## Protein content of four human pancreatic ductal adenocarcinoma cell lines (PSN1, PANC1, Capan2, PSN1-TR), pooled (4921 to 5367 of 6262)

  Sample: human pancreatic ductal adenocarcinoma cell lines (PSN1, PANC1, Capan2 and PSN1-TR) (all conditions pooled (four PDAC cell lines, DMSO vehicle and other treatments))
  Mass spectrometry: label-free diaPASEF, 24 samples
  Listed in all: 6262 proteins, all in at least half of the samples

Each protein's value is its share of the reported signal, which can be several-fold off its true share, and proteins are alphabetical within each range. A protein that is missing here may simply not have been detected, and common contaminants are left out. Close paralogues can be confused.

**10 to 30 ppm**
gene name	protein
ABHD16A	Phosphatidylserine lipase ABHD16A
ACAD11	Acyl-CoA dehydrogenase family member 11
ACOX3	Peroxisomal acyl-coenzyme A oxidase 3
ACSS2	Acetyl-coenzyme A synthetase, cytoplasmic
ACTR5	Actin-related protein 5
ACTR8	Actin-related protein 8
ADAT2	tRNA-specific adenosine deaminase 2
ADGRL2	Adhesion G protein-coupled receptor L2
AFF4	AF4/FMR2 family member 4
AFG2B	ATPase family gene 2 protein homolog B
AGAP3	Arf-GAP with GTPase, ANK repeat and PH domain-containing protein 3
AGFG2	Arf-GAP domain and FG repeat-containing protein 2
AK6	Adenylate kinase isoenzyme 6
AK8	Adenylate kinase 8
ALDH3B1	Aldehyde dehydrogenase family 3 member B1
ALDH5A1	Succinate-semialdehyde dehydrogenase, mitochondrial
ALG6	Dolichyl pyrophosphate Man9GlcNAc2 alpha-1,3-glucosyltransferase
ALG8	Dolichyl pyrophosphate Glc1Man9GlcNAc2 alpha-1,3-glucosyltransferase
ALG9	Alpha-1,2-mannosyltransferase ALG9
ALKBH1	Nucleic acid dioxygenase ALKBH1
ANAPC10	Anaphase-promoting complex subunit 10
ANKRD27	Ankyrin repeat domain-containing protein 27
ANKRD39	Ankyrin repeat domain-containing protein 39
ANKRD40	Ankyrin repeat domain-containing protein 40
ANXA8/ANXA8L1	Annexin A8
APBB2	Amyloid beta precursor protein binding family B member 2
ARFGAP3	ADP-ribosylation factor GTPase-activating protein 3
ARHGAP10	Rho GTPase-activating protein 10
ARHGAP32	Rho GTPase-activating protein 32
ARHGAP45	Rho GTPase-activating protein 45
ARHGEF5	Rho guanine nucleotide exchange factor 5
ARMC10	Armadillo repeat-containing protein 10
ARNT	Aryl hydrocarbon receptor nuclear translocator
ATF2	Cyclic AMP-dependent transcription factor ATF-2
ATG16L1	Autophagy-related protein 16-1
ATG2B	Autophagy-related protein 2 homolog B
ATG4C	Cysteine protease ATG4C
ATP11A	Phospholipid-transporting ATPase IH
ATP11C	Phospholipid-transporting ATPase IG
ATP13A3	Polyamine-transporting ATPase 13A3
ATP9A	Probable phospholipid-transporting ATPase IIA
ATXN1	Ataxin-1
B3GAT3	Galactosylgalactosylxylosylprotein 3-beta-glucuronosyltransferase 3
BABAM1	BRISC and BRCA1-A complex member 1
BANP	Protein BANP
BCL2L13	Bcl-2-like protein 13
BCO2	Carotenoid-cleaving dioxygenase, mitochondrial
BDH2	Dehydrogenase/reductase SDR family member 6
BLTP3B	Bridge-like lipid transfer protein family member 3B
BORCS6	BLOC-1-related complex subunit 6
BPGM	Bisphosphoglycerate mutase
BRD7	Bromodomain-containing protein 7
BRD9	Bromodomain-containing protein 9
C11orf68	UPF0696 protein C11orf68
C12orf57	Protein C10
C15orf39	Uncharacterized protein C15orf39
C16orf87	UPF0547 protein C16orf87
C18orf32	UPF0729 protein C18orf32
C1orf50	Uncharacterized protein C1orf50
C5orf22	UPF0489 protein C5orf22
C8orf33	UPF0488 protein C8orf33
CA13	Carbonic anhydrase 13
CACNA2D1	Voltage-dependent calcium channel subunit alpha-2/delta-1
CALD1	Caldesmon
CAMKK2	Calcium/calmodulin-dependent protein kinase kinase 2
CAMLG	Guided entry of tail-anchored proteins factor CAMLG
CAPRIN2	Caprin-2
CASKIN2	Caskin-2
CBR4	3-oxoacyl-[acyl-carrier-protein] reductase
CCDC6	Coiled-coil domain-containing protein 6
CCDC88C	Protein Daple
CCDC9B	Coiled-coil domain-containing protein 9B
CCM2	Cerebral cavernous malformations 2 protein
CCNDBP1	Cyclin-D1-binding protein 1
CCP110	Centriolar coiled-coil protein of 110 kDa
CD40	Tumor necrosis factor receptor superfamily member 5
CD58	Lymphocyte function-associated antigen 3
CDC27	Cell division cycle protein 27 homolog
CDC37L1	Hsp90 co-chaperone Cdc37-like 1
CDK13	Cyclin-dependent kinase 13
CDK5RAP2	CDK5 regulatory subunit-associated protein 2
CDKN2AIPNL	CDKN2AIP N-terminal-like protein
CDYL	Chromodomain Y-like protein
CEMIP2	Cell surface hyaluronidase CEMIP2
CENATAC	Centrosomal AT-AC splicing factor
CENPH	Centromere protein H
CEP44	Centrosomal protein of 44 kDa
CEP76	Centrosomal protein of 76 kDa
CEP97	Centrosomal protein of 97 kDa
CFAP20	Cilia- and flagella-associated protein 20
CHAF1B	Chromatin assembly factor 1 subunit B
CHKA	Choline kinase alpha
CHML	Rab proteins geranylgeranyltransferase component A 2
CHMP4C	Charged multivesicular body protein 4c
CHST14	Carbohydrate sulfotransferase 14
CIC	Protein capicua homolog
CINP	Cyclin-dependent kinase 2-interacting protein
CLEC16A	Protein CLEC16A
CLK1	Dual specificity protein kinase CLK1
CMC1	COX assembly mitochondrial protein homolog
CMC2	COX assembly mitochondrial protein 2 homolog
CNOT7	CCR4-NOT transcription complex subunit 7
COG1	Conserved oligomeric Golgi complex subunit 1
COPS7A	COP9 signalosome complex subunit 7a
CPAP	Centrosomal P4.1-associated protein
CPE	Carboxypeptidase E
CPEB4	Cytoplasmic polyadenylation element-binding protein 4
CPNE2	Copine-2
CRYBG3	Very large A-kinase anchor protein
CTU2	Cytoplasmic tRNA 2-thiolation protein 2
CUEDC1	CUE domain-containing protein 1
CWF19L2	CWF19-like protein 2
D2HGDH	D-2-hydroxyglutarate dehydrogenase, mitochondrial
DCBLD2	Discoidin, CUB and LCCL domain-containing protein 2
DDR1	Epithelial discoidin domain-containing receptor 1
DDX19B	ATP-dependent RNA helicase DDX19B
DENND4B	DENN domain-containing protein 4B
DGAT1	Diacylglycerol O-acyltransferase 1
DGKE	Diacylglycerol kinase epsilon
DNAJC1	DnaJ homolog subfamily C member 1
DNAJC21	DnaJ homolog subfamily C member 21
DNLZ	DNL-type zinc finger protein
DPP7	Dipeptidyl peptidase 2
DUS1L	tRNA-dihydrouridine(16/17) synthase [NAD(P)(+)]-like
DUS2	tRNA-dihydrouridine(20) synthase [NAD(P)+]-like
DVL1	Segment polarity protein dishevelled homolog DVL-1
DVL3	Segment polarity protein dishevelled homolog DVL-3
DYRK1A	Dual specificity tyrosine-phosphorylation-regulated kinase 1A
EHHADH	Peroxisomal bifunctional enzyme
ELF1	ETS-related transcription factor Elf-1
ELP4	Elongator complex protein 4
EMC9	ER membrane protein complex subunit 9
ENDOD1	Endonuclease domain-containing 1 protein
EPCAM	Epithelial cell adhesion molecule
EPG5	Ectopic P granules protein 5 homolog
EPHX4	Epoxide hydrolase 4
FAM76B	Protein FAM76B
FANCD2	Fanconi anemia group D2 protein
FARP2	FERM, ARHGEF and pleckstrin domain-containing protein 2
FARS2	Phenylalanine--tRNA ligase, mitochondrial
FBXO38	F-box only protein 38
FGD1	FYVE, RhoGEF and PH domain-containing protein 1
FKBP9	Peptidyl-prolyl cis-trans isomerase FKBP9
FOXO3	Forkhead box protein O3
FOXRED1	FAD-dependent oxidoreductase domain-containing protein 1
FRMD3	FERM domain-containing protein 3
FRMD6	FERM domain-containing protein 6
GABPB1	GA-binding protein subunit beta-1
GALT	Galactose-1-phosphate uridylyltransferase
GAMT	Guanidinoacetate N-methyltransferase
GATAD2A	Transcriptional repressor p66-alpha
GATB	Glutamyl-tRNA(Gln) amidotransferase subunit B, mitochondrial
GBP4	Guanylate-binding protein 4
GDAP1	Ganglioside-induced differentiation-associated protein 1
GGT7	Glutathione hydrolase 7
GINS1	DNA replication complex GINS protein PSF1
GLTP	Glycolipid transfer protein
GNG4	Guanine nucleotide-binding protein G(I)/G(S)/G(O) subunit gamma-4
GNPTAB	N-acetylglucosamine-1-phosphotransferase subunits alpha/beta
GOLGA1	Golgin subfamily A member 1
GOLGA6L6/GOLGA6L22	Golgin subfamily A member 6-like protein 6
GOLPH3L	Golgi phosphoprotein 3-like
GPALPP1	GPALPP motifs-containing protein 1
GPATCH1	G patch domain-containing protein 1
GPN3	GPN-loop GTPase 3
GPRC5C	G-protein coupled receptor family C group 5 member C
GRID2	Glutamate receptor ionotropic, delta-2
GRIP1	Glutamate receptor-interacting protein 1
HACL1	2-hydroxyacyl-CoA lyase 1
HAUS6	HAUS augmin-like complex subunit 6
HDDC3	Guanosine-3',5'-bis(diphosphate) 3'-pyrophosphohydrolase MESH1
HDGFL3	Hepatoma-derived growth factor-related protein 3
HECTD3	E3 ubiquitin-protein ligase HECTD3
HENMT1	Small RNA 2'-O-methyltransferase
HPS5	BLOC-2 complex member HPS5
HUS1	Checkpoint protein HUS1
HYCC1	Hyccin
ICE1	Little elongation complex subunit 1
IFT172	Intraflagellar transport protein 172 homolog
IFT20	Intraflagellar transport protein 20 homolog
IFT25	Intraflagellar transport protein 25 homolog
IKBKB	Inhibitor of nuclear factor kappa-B kinase subunit beta
IMPACT	Protein IMPACT
INCENP	Inner centromere protein
IP6K1	Inositol hexakisphosphate kinase 1
JADE2	E3 ubiquitin-protein ligase Jade-2
JMJD1C	Probable JmjC domain-containing histone demethylation protein 2C
KANSL2	KAT8 regulatory NSL complex subunit 2
KCTD3	BTB/POZ domain-containing protein KCTD3
KCTD9	BTB/POZ domain-containing protein KCTD9
KDELR2	ER lumen protein-retaining receptor 2
KDM3A	Lysine-specific demethylase 3A
KDM4A	Lysine-specific demethylase 4A
KHDC4	KH homology domain-containing protein 4
KIF14	Kinesin-like protein KIF14
KIF7	Kinesin-like protein KIF7
KLHL5	Kelch-like protein 5
KMT2D	Histone-lysine N-methyltransferase 2D
KMT5A	N-lysine methyltransferase KMT5A
L1RE1	LINE-1 retrotransposable element ORF1 protein
LENG1	Leukocyte receptor cluster member 1
LENG8	Leukocyte receptor cluster member 8
LMBRD2	G-protein coupled receptor-associated protein LMBRD2
LPIN1	Phosphatidate phosphatase LPIN1
LPIN2	Phosphatidate phosphatase LPIN2
LSM6	U6 snRNA-associated Sm-like protein LSm6
MAOB	Amine oxidase [flavin-containing] B
MAP3K6	Mitogen-activated protein kinase kinase kinase 6
MAPK13	Mitogen-activated protein kinase 13
MAPKAP1	Target of rapamycin complex 2 subunit MAPKAP1
MAPKBP1	Mitogen-activated protein kinase-binding protein 1
MAPT	Microtubule-associated protein tau
MARCHF6	E3 ubiquitin-protein ligase MARCHF6
MASTL	Serine/threonine-protein kinase greatwall
MAU2	MAU2 chromatid cohesion factor homolog
MAX	Protein max
MCRS1	Microspherule protein 1
ME3	NADP-dependent malic enzyme, mitochondrial
MED8	Mediator of RNA polymerase II transcription subunit 8
MGA	MAX gene-associated protein
MGAT1	Alpha-1,3-mannosyl-glycoprotein 2-beta-N-acetylglucosaminyltransferase
MGAT2	Alpha-1,6-mannosyl-glycoprotein 2-beta-N-acetylglucosaminyltransferase
Mgu	Uroporphyrinogen-III synthase
MIS12	Protein MIS12 homolog
MOCS3	Adenylyltransferase and sulfurtransferase MOCS3
MRM1	rRNA methyltransferase 1, mitochondrial
MRPL21	Large ribosomal subunit protein bL21m
MRPS10	Small ribosomal subunit protein uS10m
MRPS15	Small ribosomal subunit protein uS15m
MST1R	Macrophage-stimulating protein receptor
MTCL2	Microtubule cross-linking factor 2
MTG2	Mitochondrial ribosome-associated GTPase 2
MTMR12	Myotubularin-related protein 12
MTMR3	Phosphatidylinositol-3,5-bisphosphate 3-phosphatase MTMR3
MTRR	Methionine synthase reductase
MTUS1	Microtubule-associated tumor suppressor 1
MYEF2	Myelin expression factor 2
MYO19	Unconventional myosin-XIX
NAB2	NGFI-A-binding protein 2
NARF	Nuclear prelamin A recognition factor
NBEAL1	Neurobeachin-like protein 1
NDUFAF1	Complex I intermediate-associated protein 30, mitochondrial
NDUFAF7	Protein arginine methyltransferase NDUFAF7, mitochondrial
NEB	Nebulin
NECTIN1	Nectin-1
NECTIN2	Nectin-2
NEDD1	Protein NEDD1
NFKBIB	NF-kappa-B inhibitor beta
NFYC	Nuclear transcription factor Y subunit gamma
NGEF	Ephexin-1
NHSL1	NHS-like protein 1
NKTR	NK-tumor recognition protein
NOS1AP	Carboxyl-terminal PDZ ligand of neuronal nitric oxide synthase protein
NOTCH1	Neurogenic locus notch homolog protein 1
NRM	Nurim
NSRP1	Nuclear speckle splicing regulatory protein 1
NSUN4	5-cytosine rRNA methyltransferase NSUN4
NTAQ1	Protein N-terminal glutamine amidohydrolase
NTSR1	Neurotensin receptor type 1
NUF2	Kinetochore protein Nuf2
OAS1	2'-5'-oligoadenylate synthase 1
ORC1	Origin recognition complex subunit 1
OS9	Protein OS-9
OSBPL2	Oxysterol-binding protein-related protein 2
P4HTM	Transmembrane prolyl 4-hydroxylase
PAAT	ATPase PAAT
PALS1	Protein PALS1
PARP12	Protein mono-ADP-ribosyltransferase PARP12
PCYOX1L	Prenylcysteine oxidase 1-like
PDCL3	Phosducin-like protein 3
PDSS1	All trans-polyprenyl-diphosphate synthase PDSS1
PDSS2	All trans-polyprenyl-diphosphate synthase PDSS2
PECR	Peroxisomal trans-2-enoyl-CoA reductase
PGS1	CDP-diacylglycerol--glycerol-3-phosphate 3-phosphatidyltransferase, mitochondrial
PHC3	Polyhomeotic-like protein 3
PHF14	PHD finger protein 14
PHF2	Lysine-specific demethylase PHF2
PHF21A	PHD finger protein 21A
PHF8	Histone lysine demethylase PHF8
PHKA1	Phosphorylase b kinase regulatory subunit alpha, skeletal muscle isoform
PHLDB3	Pleckstrin homology-like domain family B member 3
PHYH	Phytanoyl-CoA dioxygenase, peroxisomal
PIGO	GPI ethanolamine phosphate transferase 3, catalytic subunit
PIK3C2B	Phosphatidylinositol 4-phosphate 3-kinase C2 domain-containing subunit beta
PISD	Phosphatidylserine decarboxylase proenzyme, mitochondrial
PLAAT3	Phospholipase A and acyltransferase 3
PLCE1	1-phosphatidylinositol 4,5-bisphosphate phosphodiesterase epsilon-1
PLD3	5'-3' exonuclease PLD3
PLEKHF2	Pleckstrin homology domain-containing family F member 2
PLIN2	Perilipin-2
PNPLA4	Patatin-like phospholipase domain-containing protein 4
POLE2	DNA polymerase epsilon subunit 2
POLR2L	DNA-directed RNA polymerases I, II, and III subunit RPABC5
POLR3B	DNA-directed RNA polymerase III subunit RPC2
POLR3E	DNA-directed RNA polymerase III subunit RPC5
PPP4R1	Serine/threonine-protein phosphatase 4 regulatory subunit 1
PRDM2	PR domain zinc finger protein 2
PRMT7	Protein arginine N-methyltransferase 7
PRR14	Proline-rich protein 14
PTGR3	Prostaglandin reductase 3
PTP4A1	Protein tyrosine phosphatase type IVA 1
PTPRM	Receptor-type tyrosine-protein phosphatase mu
QSER1	Glutamine and serine-rich protein 1
RAB27B	Ras-related protein Rab-27B
RAB5IF	GEL complex subunit OPTI
RALBP1	RalA-binding protein 1
RAP1GAP2	Rap1 GTPase-activating protein 2
RASA3	Ras GTPase-activating protein 3
RASSF7	Ras association domain-containing protein 7
RAVER2	Ribonucleoprotein PTB-binding 2
RBCK1	RanBP-type and C3HC4-type zinc finger-containing protein 1
RBFOX2	RNA binding protein fox-1 homolog 2
RBM7	RNA-binding protein 7
RBMS1	RNA-binding motif, single-stranded-interacting protein 1
RCCD1	RCC1 domain-containing protein 1
RCOR3	REST corepressor 3
REEP3	Receptor expression-enhancing protein 3
REL	Proto-oncogene c-Rel
RELL1	RELT-like protein 1
RHOB	Rho-related GTP-binding protein RhoB
RILPL1	RILP-like protein 1
RMND5A	E3 ubiquitin-protein transferase RMND5A
RNASET2	Ribonuclease T2
RNF126	E3 ubiquitin-protein ligase RNF126
RNF149	E3 ubiquitin-protein ligase RNF149
RPE	Ribulose-phosphate 3-epimerase
RPL22L1	Ribosomal protein eL22-like
RPRD1A	Regulation of nuclear pre-mRNA domain-containing protein 1A
RRAGC	Ras-related GTP-binding protein C
RRP36	Ribosomal RNA processing protein 36 homolog
RSBN1L	Lysine-specific demethylase RSBN1L
RTL8C	Retrotransposon Gag-like protein 8C
RWDD1	RWD domain-containing protein 1
RXRB	Retinoic acid receptor RXR-beta
SAMD1	Sterile alpha motif domain-containing protein 1
SAV1	Protein salvador homolog 1
SCRN3	Secernin-3
SDSL	Serine dehydratase-like
SEC14L1	SEC14-like protein 1
SEMA4B	Semaphorin-4B
SENP7	Sentrin-specific protease 7
SERPINB5	Serpin B5
SETD2	Histone-lysine N-methyltransferase SETD2
SGTB	Small glutamine-rich tetratricopeptide repeat-containing protein beta
SHB	SH2 domain-containing adapter protein B
SHCBP1	SHC SH2 domain-binding protein 1
SHKBP1	SH3KBP1-binding protein 1
SHROOM3	Protein Shroom3
SINHCAF	SIN3-HDAC complex-associated factor
SKIL	Ski-like protein
SLAIN2	SLAIN motif-containing protein 2
SLC12A9	Solute carrier family 12 member 9
SLC25A20	Mitochondrial carnitine/acylcarnitine carrier protein
SLC27A2	Long-chain fatty acid transport protein 2
SLC38A10	Solute carrier family 38 member 10
SLC4A10	Sodium-driven chloride bicarbonate exchanger
SMARCAL1	SWI/SNF-related matrix-associated actin-dependent regulator of chromatin subfamily A-like protein 1
SMG7	Nonsense-mediated mRNA decay factor SMG7
SNAP47	Synaptosomal-associated protein 47
SNAPIN	SNARE-associated protein Snapin
SNTB1	Beta-1-syntrophin
SORBS3	Vinexin
SPAG1	Sperm-associated antigen 1
SPDL1	Protein Spindly
SPRYD7	SPRY domain-containing protein 7
SPTBN2	Spectrin beta chain, non-erythrocytic 2
SRFBP1	Serum response factor-binding protein 1
SRGAP1	SLIT-ROBO Rho GTPase-activating protein 1
STK11IP	Serine/threonine-protein kinase 11-interacting protein
SUDS3	Sin3 histone deacetylase corepressor complex component SDS3
SURF6	Surfeit locus protein 6
TADA1	Transcriptional adapter 1
TAF3	Transcription initiation factor TFIID subunit 3
TAP1	Antigen peptide transporter 1
TASOR2	Protein TASOR 2
TBC1D23	TBC1 domain family member 23
TBC1D2B	TBC1 domain family member 2B
TBCEL	Tubulin-specific chaperone cofactor E-like protein
TBL1X	F-box-like/WD repeat-containing protein TBL1X
TCEA2	Transcription elongation factor A protein 2
TENT2	Poly(A) RNA polymerase GLD2
TENT4A	Terminal nucleotidyltransferase 4A
TEP1	Telomerase protein component 1
TEX30	Testis-expressed protein 30
TGIF2	Homeobox protein TGIF2
THBD	Thrombomodulin
THG1L	Probable tRNA(His) guanylyltransferase
TMEM209	Transmembrane protein 209
TMEM259	Membralin
TMEM68	DGAT1/2-independent enzyme synthesizing storage lipids
TMEM9B	Transmembrane protein 9B
TMPPE	Transmembrane protein with metallophosphoesterase domain
TMT1B	Thiol S-methyltransferase TMT1B
TNRC6B	Trinucleotide repeat-containing gene 6B protein
TNS4	Tensin-4
TOE1	Target of EGR1 protein 1
TOMM6	Mitochondrial import receptor subunit TOM6 homolog
TOP3A	DNA topoisomerase 3-alpha
TRAF3	TNF receptor-associated factor 3
TRAPPC6B	Trafficking protein particle complex subunit 6B
TRERF1	Transcriptional-regulating factor 1
TRIM11	E3 ubiquitin-protein ligase TRIM11
TRIM24	Transcription intermediary factor 1-alpha
TRIM4	E3 ubiquitin-protein ligase TRIM4
TRIT1	tRNA dimethylallyltransferase
TRNAU1AP	tRNA selenocysteine 1-associated protein 1
TRPT1	tRNA 2'-phosphotransferase 1
TSC22D1	TSC22 domain family protein 1
TTC38	Tetratricopeptide repeat protein 38
TTC5	Tetratricopeptide repeat protein 5
TTK	Dual specificity protein kinase TTK
TUBE1	Tubulin epsilon chain
TUT1	Speckle targeted PIP5K1A-regulated poly(A) polymerase
UBA7	Ubiquitin-like modifier-activating enzyme 7
UBAC2	Ubiquitin-associated domain-containing protein 2
UBE2H	Ubiquitin-conjugating enzyme E2 H
UBE2Q1	Ubiquitin-conjugating enzyme E2 Q1
UBL7	Ubiquitin-like protein 7
UFSP2	Ufm1-specific protease 2
UIMC1	BRCA1-A complex subunit RAP80
ULK3	Serine/threonine-protein kinase ULK3
UNK	RING finger protein unkempt homolog
USP3	Ubiquitin carboxyl-terminal hydrolase 3
USP40	Ubiquitin carboxyl-terminal hydrolase 40
USP48	Ubiquitin carboxyl-terminal hydrolase 48
USP54	Ubiquitin carboxyl-terminal hydrolase 54
WASF2	Actin-binding protein WASF2
WBP4	WW domain-binding protein 4
WDR47	WD repeat-containing protein 47
WDR62	WD repeat-containing protein 62
WDR91	WD repeat-containing protein 91
WWTR1	WW domain-containing transcription regulator protein 1
XPR1	Solute carrier family 53 member 1
YAP1	Transcriptional coactivator YAP1
YJU2	Splicing factor YJU2
ZBTB7A	Zinc finger and BTB domain-containing protein 7A
ZCCHC17	Zinc finger CCHC domain-containing protein 17
ZFP91	E3 ubiquitin-protein ligase ZFP91
ZFYVE27	Protrudin
ZFYVE28	Lateral signaling target protein 2 homolog
ZNF330	Zinc finger protein 330
ZNF444	Zinc finger protein 444
ZNF451	E3 SUMO-protein ligase ZNF451
ZNF503	Zinc finger protein 503
ZNF512	Zinc finger protein 512
ZNF609	Zinc finger protein 609
ZWILCH	Protein zwilch homolog